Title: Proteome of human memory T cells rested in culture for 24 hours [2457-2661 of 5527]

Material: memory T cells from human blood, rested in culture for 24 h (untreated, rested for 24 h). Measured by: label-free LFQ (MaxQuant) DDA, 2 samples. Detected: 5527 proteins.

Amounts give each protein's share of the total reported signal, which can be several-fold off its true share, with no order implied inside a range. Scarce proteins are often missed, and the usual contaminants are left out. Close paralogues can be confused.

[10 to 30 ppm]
ACSL3
ACYP1
ADRM1
AKAP9
AP1S2
APOBEC3C
APOL3
ARFIP1
ARL1
ARL3
ASPSCR1
ATP2A2
ATP5MF-PTCD1
BAG3
BAG5
C11orf54
CARD8
CCDC25
CCDC90B
CCDC93
CCM2
CDS2
CEBPZ
CELF1
CFAP20
CIAO1
CISD2
COA6
COMMD1
COPS8
CRAT
CWC15
CYB5A
DAP
DCTN3
DDB2
DHX30
DLG1
DLGAP4
DNAJC17
DPP9
DYRK1A
EED
EIF2B3
EIF2B5
EIF4EBP2
EIPR1
ENGASE
ENY2
ETFDH
EXOC1
EXOC2
EXOC4
EXOC7
EXOC8
EXOSC4
EXOSC8
EXOSC9
FDXR
FTSJ3
GAA
GALK2
GBP4
GCLM
GGCT
GLTP
GMEB2
GNG5
GPRIN3
GTF2F2
GTF3C4
HARS2
HEBP1
IGBP1
IKZF3
INPP4B
ITSN2
JPT2
KAT8
KDM1A
LAGE3
LANCL2
LRCH3
LSS
MAD1L1
MAN2C1
MAP4K2
MCM5
METTL16
MICOS10
MIER1
MLYCD
MOCS3
MORF4L1
MRPL4
MRPL44
MRPL45
MRPS22
MSRA
MTA1
MTM1
NCBP2
NDRG2
NDUFA3
NELFE
NIP7
NOC2L
NOC4L
NT5C
NUB1
NUDT16L1
NUP37
NUP43
OSBPL11
PABPC4
PAF1
PARP9
PCBP3
PCCB
PDHX
PEF1
PES1
PGAM5
PHACTR2
PHF6
PIK3R4
PIP4K2C
PLCD1
PLEKHA2
PLGRKT
POGZ
POLB
POLR2E
PPOX
PPP1R14B
PPP1R21
PPP2R5A
PPP4R2
QKI
QNG1
RAB18
RASSF5
RBM42
RBM7
RBPJ
RDH11
RFTN1
RNF126
RRP12
RRP9
RSBN1
SCAF11
SCO1
SCRN2
SDF2L1
SEC11A
SHMT1
SLC4A1AP
SMAD2
SMARCC1
SMG6
SNX3
SORD
SPATA13
SREK1
SRPK2
SSR1
STK17B
STRN3
STX4
SUMF2
SYNRG
SYTL1
TASOR
TATDN1
TBC1D5
THOC7
TIMM50
TMED4
TMEM109
TNFAIP3
TP53RK
TPM2
TRAPPC1
TRAPPC10
TRIM33
TRPV2
TTC39C
TWF1
TXNDC5
UBASH3B
UNK
USP10
UTP15
UTP18
UTP4
VAMP8
VPS16
VPS52
WTAP
XPO5
YARS2
YKT6
YTHDF2
ZMAT2